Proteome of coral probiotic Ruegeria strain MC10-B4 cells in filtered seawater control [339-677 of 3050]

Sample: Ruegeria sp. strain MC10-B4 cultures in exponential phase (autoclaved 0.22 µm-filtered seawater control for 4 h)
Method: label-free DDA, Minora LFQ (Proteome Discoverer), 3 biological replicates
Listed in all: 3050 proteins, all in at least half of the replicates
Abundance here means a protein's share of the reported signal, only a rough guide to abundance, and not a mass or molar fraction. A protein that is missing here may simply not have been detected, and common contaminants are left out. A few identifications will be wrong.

id	description	share (%)
B4_00840	Methylthioribose-1-phosphate isomerase	0.053
B4_02700	Biotin carboxyl carrier protein of acetyl-CoA carboxylase	0.053
B4_01958	Outer membrane protein assembly factor BamA	0.053
B4_01644	Serine-pyruvate aminotransferase	0.053
B4_01040	Propionyl-CoA carboxylase beta chain	0.052
A5_01210	Iron-sulfur cluster carrier protein	0.052
B4_03999	Lysine--tRNA ligase	0.052
A5_00048	DNA gyrase subunit B	0.052
B4_02516	hypothetical protein	0.052
B4_04291	UDP-glucose 6-dehydrogenase	0.052
B4_02589	Hydrogenobyrinate a,c-diamide synthase	0.051
B4_03664	hypothetical protein	0.051
sp		0.051
B4_01655	hypothetical protein	0.051
B4_01815	Glycine betaine methyltransferase	0.051
B4_02995	(2S)-methylsuccinyl-CoA dehydrogenase	0.051
B4_04560	HTH-type transcriptional regulator GntR	0.051
B4_03945	hypothetical protein	0.051
A5_01649	Proline--tRNA ligase	0.05
B4_04639	3-isopropylmalate dehydrogenase	0.05
BG7_03404	hypothetical protein	0.05
B4_01742	Efflux pump periplasmic linker BepF	0.05
A5_03361	Peptidoglycan-associated lipoprotein	0.05
A5_00952	50S ribosomal protein L17	0.05
B4_01721	Ectoine-binding periplasmic protein TeaA	0.05
B4_04415	NADP-dependent malic enzyme	0.05
B4_00834	Acetyl-coenzyme A carboxylase carboxyl transferase subunit beta	0.049
B4_04354	N-acetyl-alpha-D-glucosaminyl-diphospho-ditrans, octacis-undecaprenol 4-epimerase	0.049
B4_03846	Electron transfer flavoprotein-ubiquinone oxidoreductase	0.049
A5_00897	Transcription termination/antitermination protein NusG	0.049
B4_03171	Cytochrome c1	0.049
B4_00210	50S ribosomal protein L6	0.049
B4_01706	Formylaminopyrimidine-binding protein	0.049
B4_01728	Arginase	0.048
B4_01374	Hippurate hydrolase	0.048
B4_00405	Putative 2-hydroxyacid dehydrogenase	0.048
B4_05127	hypothetical protein	0.048
B4_03342	Phosphate acetyltransferase	0.047
B4_01407	Bifunctional protein GlmU	0.047
B4_04661	hypothetical protein	0.047
B4_00045	hypothetical protein	0.047
B4_02794	Cytochrome c oxidase subunit 2	0.046
B4_02490	Malonyl CoA-acyl carrier protein transacylase	0.046
B4_00947	Decarbamoylnovobiocin carbamoyltransferase	0.046
B4_00893	hypothetical protein	0.046
B4_01315	UDP-4-amino-4-deoxy-L-arabinose--oxoglutarate aminotransferase	0.046
A5_02706	1-deoxy-D-xylulose-5-phosphate synthase	0.046
B4_02828	Peptidoglycan-associated lipoprotein	0.045
B4_02981	putative 3-hydroxybutyryl-CoA dehydrogenase	0.045
B4_01725	Ornithine cyclodeaminase	0.045
B4_02711	hypothetical protein	0.045
B4_04087	hypothetical protein	0.045
B4_03889	hypothetical protein	0.045
B4_02403	hypothetical protein	0.045
B4_01319	hypothetical protein	0.045
A5_03444	Integration host factor subunit beta	0.045
B4_01922	Ribonuclease E	0.044
A5_02351	Elongation factor Ts	0.044
B4_02883	50S ribosomal protein L25	0.044
A5_03217	Glutamine--fructose-6-phosphate aminotransferase [isomerizing]	0.044
B4_02173	hypothetical protein	0.044
B4_03990	Energy-dependent translational throttle protein EttA	0.044
B4_00155	Cbb3-type cytochrome c oxidase subunit CcoP	0.044
B4_03632	4-hydroxy-tetrahydrodipicolinate synthase	0.044
B4_01696	NAD-dependent dihydropyrimidine dehydrogenase subunit PreA	0.044
B4_03491	hypothetical protein	0.043
B4_03792	hypothetical protein	0.043
B4_02265	3-oxoacyl-[acyl-carrier-protein] reductase FabG	0.043
B4_03717	Phenylalanine--tRNA ligase alpha subunit	0.043
B4_01370	Glutathione import ATP-binding protein GsiA	0.043
B4_02777	S-methyl-5'-thioadenosine phosphorylase	0.043
B4_03487	Deoxyribose-phosphate aldolase	0.043
B4_01700	D-hydantoinase/dihydropyrimidinase	0.042
B4_00246	Respiratory nitrate reductase 1 beta chain	0.042
B4_02866	hypothetical protein	0.042
B4_02429	hypothetical protein	0.042
B4_01347	Aspartyl/glutamyl-tRNA(Asn/Gln) amidotransferase subunit B	0.042
B4_01759	Transcriptional regulatory protein CusR	0.042
B4_04028	hypothetical protein	0.042
B4_04345	2-oxoisovalerate dehydrogenase subunit beta	0.042
B4_01892	Transketolase 1	0.042
A5_01222	hypothetical protein	0.042
B4_02889	Tryptophan synthase beta chain	0.042
B4_04818	HTH-type transcriptional regulator SgrR	0.041
BG7_02965	4-hydroxybenzoyl-CoA reductase subunit alpha	0.041
A5_03786	Acetyl-coenzyme A carboxylase carboxyl transferase subunit alpha	0.041
B4_01114	hypothetical protein	0.041
B4_01914	hypothetical protein	0.041
B4_01906	N-acetyl-gamma-glutamyl-phosphate reductase	0.041
B4_02875	Putative formate dehydrogenase	0.041
B4_03474	Fructose import ATP-binding protein FrcA	0.041
A5_01576	hypothetical protein	0.04
A5_02418	hypothetical protein	0.04
B4_02005	50S ribosomal protein L27	0.04
A5_01241	ATP synthase subunit b	0.04
B4_02034	hypothetical protein	0.04
B4_00153	hypothetical protein	0.04
A5_00921	50S ribosomal protein L23	0.04
A5_01104	Fructose import binding protein FrcB	0.04
B4_01310	hypothetical protein	0.04
B4_03473	3D-(3,5/4)-trihydroxycyclohexane-1,2-dione hydrolase	0.04
B4_01061	Proline--tRNA ligase	0.04
B4_00167	50S ribosomal protein L1	0.04
B4_00250	hypothetical protein	0.04
B4_01837	Carbon monoxide dehydrogenase medium chain	0.04
B4_00402	Phthiocerol synthesis polyketide synthase type I PpsC	0.039
B4_02191	DNA gyrase subunit A	0.039
B4_01478	Monocarboxylate 2-oxoacid-binding periplasmic protein	0.039
B4_01405	Glutamine--fructose-6-phosphate aminotransferase [isomerizing]	0.039
B4_00925	hypothetical protein	0.039
B4_03791	hypothetical protein	0.039
B4_02370	Integration host factor subunit alpha	0.039
BG7_02701	30S ribosomal protein S14	0.039
B4_02707	ATP-dependent Clp protease ATP-binding subunit ClpX	0.039
B4_02417	Acetolactate synthase isozyme 3 large subunit	0.039
B4_00810	Na(+)-translocating NADH-quinone reductase subunit A	0.038
B4_03409	1-deoxy-D-xylulose-5-phosphate synthase	0.038
B4_04647	3-isopropylmalate dehydratase large subunit	0.038
A5_01057	sn-glycerol-3-phosphate-binding periplasmic protein UgpB	0.038
B4_00189	50S ribosomal protein L4	0.038
A5_01240	ATP synthase subunit b'	0.038
B4_04949	Transcriptional regulatory protein WalR	0.038
B4_01498	Dihydroxy-acid dehydratase	0.038
B4_00070	LL-diaminopimelate aminotransferase	0.038
A5_02639	Arginine--tRNA ligase	0.038
B4_02071	FeS cluster assembly protein SufB	0.038
B4_02585	Precorrin-6Y C(5,15)-methyltransferase [decarboxylating]	0.037
A5_02745	30S ribosomal protein S18	0.037
B4_00417	Purine-binding protein	0.037
B4_03967	2-isopropylmalate synthase	0.037
B4_03986	Cold shock protein CspA	0.037
B4_01934	Fumarate hydratase class II	0.037
B4_00977	Glutathione import ATP-binding protein GsiA	0.037
B4_01731	Outer membrane protein OprM	0.037
A5_04065	hypothetical protein	0.037
B4_02205	hypothetical protein	0.037
B4_04290	GDP-mannose 4,6-dehydratase	0.037
B4_01416	Methylmalonyl-CoA carboxyltransferase 12S subunit	0.037
B4_00290	hypothetical protein	0.037
B4_01773	Single-stranded DNA-binding protein	0.037
A5_02744	30S ribosomal protein S6	0.037
B4_02146	hypothetical protein	0.037
B4_02876	Ion-translocating oxidoreductase complex subunit C	0.037
B4_03289	UDP-N-acetylglucosamine 1-carboxyvinyltransferase	0.036
A5_01478	putative manganese-dependent inorganic pyrophosphatase	0.036
B4_01913	Methionine synthase	0.036
BG7_02382	Cytochrome c-551	0.036
A5_01863	hypothetical protein	0.036
B4_01999	Quinone oxidoreductase 1	0.036
B4_04042	Methionine aminopeptidase	0.036
B4_02089	hypothetical protein	0.036
A5_00806	hypothetical protein	0.036
B4_00296	hypothetical protein	0.036
B4_01468	D-alanyl-D-alanine carboxypeptidase DacC	0.036
A5_01295	Transcriptional regulatory protein CreB	0.036
A5_03645	Succinate dehydrogenase iron-sulfur subunit	0.035
B4_03875	Glutathione import ATP-binding protein GsiA	0.035
B4_03418	2-hydroxy-3-oxopropionate reductase	0.035
B4_01699	N-carbamoyl-L-amino-acid hydrolase	0.035
B4_04347	Dihydrolipoyl dehydrogenase	0.034
B4_04846	Aminomethyltransferase	0.034
A5_00791	hypothetical protein	0.034
B4_00490	Hydroxypyruvate reductase	0.034
B4_00224	hypothetical protein	0.033
BG7_02709	50S ribosomal protein L16	0.033
B4_02746	hypothetical protein	0.033
B4_02063	Cysteine desulfurase	0.033
A5_02225	Transketolase 1	0.033
B4_03948	Glutathione synthetase	0.033
A5_01719	hypothetical protein	0.033
B4_03958	Dipeptidyl carboxypeptidase	0.033
A5_02524	RNA-binding protein Hfq	0.033
B4_02908	PhoH-like protein	0.033
B4_01127	Cell division protein FtsZ	0.033
B4_04036	hypothetical protein	0.033
B4_04870	hypothetical protein	0.033
B4_02628	3-methylmercaptopropionyl-CoA dehydrogenase	0.033
B4_00120	hypothetical protein	0.033
B4_02033	hypothetical protein	0.032
B4_02901	3-phosphoshikimate 1-carboxyvinyltransferase	0.032
B4_03112	D-alanine aminotransferase	0.032
B4_01190	hypothetical protein	0.032
B4_03173	Ubiquinol-cytochrome c reductase iron-sulfur subunit	0.032
B4_00206	50S ribosomal protein L24	0.032
B4_01969	Cell cycle response regulator CtrA	0.032
B4_00407	Glutathione hydrolase proenzyme	0.032
B4_02989	Transcriptional regulatory protein CreB	0.032
A5_02588	hypothetical protein	0.032
B4_00291	hypothetical protein	0.032
B4_02449	hypothetical protein	0.032
B4_04346	Lipoamide acyltransferase component of branched-chain alpha-keto acid dehydrogenase complex	0.032
B4_00065	Chaperedoxin	0.032
B4_00212	30S ribosomal protein S5	0.032
B4_02310	Chaperone SurA	0.032
B4_04717	Translation initiation factor IF-2	0.031
A5_01215	50S ribosomal protein L19	0.031
A5_00974	50S ribosomal protein L34	0.031
BG7_02676	50S ribosomal protein L7/L12	0.031
B4_02186	Glucose-6-phosphate isomerase	0.031
BG7_02696	50S ribosomal protein L30	0.031
A5_02220	Glyceraldehyde-3-phosphate dehydrogenase 1	0.031
B4_00615	Fe(3+) dicitrate transport ATP-binding protein FecE	0.031
B4_01743	Methionine--tRNA ligase	0.031
B4_02978	Electron transfer flavoprotein subunit beta	0.031
A5_03737	Alanine dehydrogenase	0.031
A5_02374	Phospho-2-dehydro-3-deoxyheptonate aldolase	0.031
BG7_01625	Fe/S biogenesis protein NfuA	0.031
B4_01361	NAD(P) transhydrogenase subunit beta	0.031
B4_02104	hypothetical protein	0.031
B4_00171	50S ribosomal protein L7/L12	0.031
B4_03711	hypothetical protein	0.031
B4_03107	Pyruvate kinase	0.031
B4_00099	putative lipoprotein YiaD	0.031
B4_03938	Tryptophan--tRNA ligase	0.031
B4_01666	RNA polymerase sigma factor RpoH	0.031
B4_01350	Aminopeptidase N	0.03
B4_02178	hypothetical protein	0.03
B4_02646	NADP-dependent malic enzyme	0.03
B4_04381	3'(2'),5'-bisphosphate nucleotidase CysQ	0.03
BG7_00349	Single-stranded DNA-binding protein	0.03
B4_02727	hypothetical protein	0.03
B4_00114	Phosphate acetyltransferase	0.03
B4_01049	Methylmalonyl-CoA mutase	0.029
B4_03776	hypothetical protein	0.029
B4_01141	50S ribosomal protein L17	0.029
A5_03773	Pyruvate kinase	0.029
B4_01372	Hippurate hydrolase	0.029
A5_00056	putative enoyl-CoA hydratase echA8	0.029
B4_04030	hypothetical protein	0.029
B4_01431	NADH-quinone oxidoreductase chain 1	0.029
B4_02369	3-oxoacyl-[acyl-carrier-protein] synthase 3	0.029
B4_01920	C4-dicarboxylate transport transcriptional regulatory protein DctD	0.029
B4_04287	Alginate biosynthesis protein AlgA	0.029
B4_01809	hypothetical protein	0.029
B4_00139	Bifunctional chorismate mutase/prephenate dehydratase	0.029
B4_01559	Riboflavin biosynthesis protein RibBA	0.029
B4_01151	Glutamine transport ATP-binding protein GlnQ	0.029
B4_04704	Ferrochelatase	0.028
B4_01663	hypothetical protein	0.028
B4_01373	N-acetyldiaminopimelate deacetylase	0.028
A5_02428	hypothetical protein	0.028
B4_01424	NADH-quinone oxidoreductase chain 5	0.028
B4_05612	hypothetical protein	0.028
B4_00728	2-dehydro-3-deoxyphosphooctonate aldolase	0.028
A5_01850	Cold shock protein CspA	0.028
B4_02238	Orotate phosphoribosyltransferase	0.028
BG7_02620	putative lipoprotein YiaD	0.028
B4_02092	hypothetical protein	0.028
B4_04695	Arabinose 5-phosphate isomerase KdsD	0.028
B4_02305	Protein tas	0.028
B4_03036	hypothetical protein	0.028
B4_02389	hypothetical protein	0.028
A5_00380	Photosynthetic apparatus regulatory protein RegA	0.028
A5_03735	Polyphosphate:NDP phosphotransferase 1	0.028
B4_04268	hypothetical protein	0.027
BG7_01429	hypothetical protein	0.027
B4_03384	hypothetical protein	0.027
B4_03186	Transcriptional regulatory protein OmpR	0.027
B4_01874	putative 3-hydroxyisobutyrate dehydrogenase	0.027
A5_00633	hypothetical protein	0.027
B4_04424	Chromosome-partitioning protein ParB	0.027
B4_02204	D-beta-hydroxybutyrate dehydrogenase	0.027
B4_01281	hypothetical protein	0.027
B4_02228	DNA-binding transcriptional regulator NtrC	0.027
A5_02378	hypothetical protein	0.027
B4_04358	putative parvulin-type peptidyl-prolyl cis-trans isomerase	0.027
B4_01118	UDP-N-acetylglucosamine--N-acetylmuramyl- (pentapeptide) pyrophosphoryl-undecaprenol N-acetylglucosamine transferase	0.027
A5_03583	Glutamate--tRNA ligase 1	0.027
B4_05382	Ribonucleoside-diphosphate reductase subunit beta nrdF2	0.027
A5_03294	50S ribosomal protein L28	0.027
A5_01803	hypothetical protein	0.027
B4_03419	Acetylornithine/succinyldiaminopimelate aminotransferase	0.026
B4_01119	UDP-N-acetylmuramate--L-alanine ligase	0.026
B4_04003	Universal stress protein A	0.026
B4_02750	Valine--tRNA ligase	0.026
B4_03768	hypothetical protein	0.026
A5_01182	Translation initiation factor IF-1	0.026
B4_01547	RNA polymerase sigma factor RpoD	0.026
BG7_02570	hypothetical protein	0.026
B4_02788	Threonine synthase	0.026
B4_02540	Serine--tRNA ligase	0.026
B4_05237	Trans-acting regulatory protein HvrA	0.026
B4_01630	Glycine--tRNA ligase beta subunit	0.026
B4_00817	UDP-glucose 4-epimerase	0.026
B4_01469	hypothetical protein	0.026
B4_01963	Acyl-[acyl-carrier-protein]--UDP-N- acetylglucosamine O-acyltransferase	0.026
B4_03805	Quinone oxidoreductase 1	0.026
B4_04944	hypothetical protein	0.026
B4_03051	ATP synthase subunit b'	0.026
B4_03000	hypothetical protein	0.026
B4_04609	Dihydroanticapsin 7-dehydrogenase	0.026
A5_02310	Leucine-, isoleucine-, valine-, threonine-, and alanine-binding protein	0.026
B4_03490	putative 2,4-dienoyl-CoA reductase	0.026
B4_01485	hypothetical protein	0.026
B4_02881	Tryptophan synthase alpha chain	0.026
A5_01594	hypothetical protein	0.025
B4_01782	Cysteine desulfurase	0.025
B4_01345	Peptidase T	0.025
B4_01005	50S ribosomal protein L33	0.025
B4_03267	Poly(3-hydroxyalkanoate) polymerase subunit PhaC	0.025
B4_01577	hypothetical protein	0.025
B4_01632	Pyruvate, phosphate dikinase	0.025
B4_00656	Low specificity L-threonine aldolase	0.025
B4_04669	hypothetical protein	0.025
A5_03626	Membrane lipoprotein TmpC	0.025
B4_02329	hypothetical protein	0.025
B4_04325	hypothetical protein	0.025
B4_01338	hypothetical protein	0.025
B4_01364	hypothetical protein	0.025
A5_02787	Serine--tRNA ligase	0.024
A5_02698	hypothetical protein	0.024
B4_01915	Phosphoribosylaminoimidazole-succinocarboxamide synthase	0.024
B4_00738	Inositol-1-monophosphatase	0.024
B4_00736	5,10-methylenetetrahydrofolate reductase	0.024
B4_02152	Enoyl-[acyl-carrier-protein] reductase	0.024
B4_00842	putative soluble pyridine nucleotide transhydrogenase	0.024
B4_01500	Dihydroxy-acid dehydratase	0.024
B4_00654	2-hydroxychromene-2-carboxylate isomerase	0.024
A5_01748	Uracil phosphoribosyltransferase	0.024
B4_01650	Carbamoyl-phosphate synthase small chain	0.024
B4_04306	Glutathione-binding protein GsiB	0.024
B4_03454	hypothetical protein	0.023
B4_02194	Thermostable carboxypeptidase 1	0.023
B4_04388	hypothetical protein	0.023
B4_04500	Glutamate synthase	0.023
A5_02410	Protein RecA	0.023
B4_02040	hypothetical protein	0.023
A5_03355	putative succinyl-CoA:3-ketoacid coenzyme A transferase subunit A	0.023
B4_00899	Vitamin B12 import ATP-binding protein BtuD	0.023
B4_04340	hypothetical protein	0.023
A5_03322	Glucose-6-phosphate 1-dehydrogenase	0.023
B4_01137	Adenylate kinase	0.023
B4_01888	Glyceraldehyde-3-phosphate dehydrogenase 2	0.023
B4_00298	Leukotoxin export ATP-binding protein LtxB	0.023
B4_03010	Pyridoxine 5'-phosphate synthase	0.023
B4_02450	hypothetical protein	0.023
B4_04038	Dicamba O-demethylase 1, ferredoxin reductase component	0.023
B4_02730	50S ribosomal protein L28	0.023
B4_02795	Metalloprotease TldD	0.023